== Cht7 Chitinase 7 in Drosophila melanogaster ==

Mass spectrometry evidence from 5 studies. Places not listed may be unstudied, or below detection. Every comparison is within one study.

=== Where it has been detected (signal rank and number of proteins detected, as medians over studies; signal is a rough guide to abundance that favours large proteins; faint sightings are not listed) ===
• prepupa: no. 2000 of 6900 (1 study)
• larva: no. 2000 of 5100 (2 studies, 1500 to 2600)
• head: no. 2800 of 6200 (2 studies, 1600 to 3900)

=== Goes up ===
• wing imaginal discs of third-instar larvae of Drosophila melanogaster | RpS3 heterozygous mutant vs wild type | 1.7× (n=3)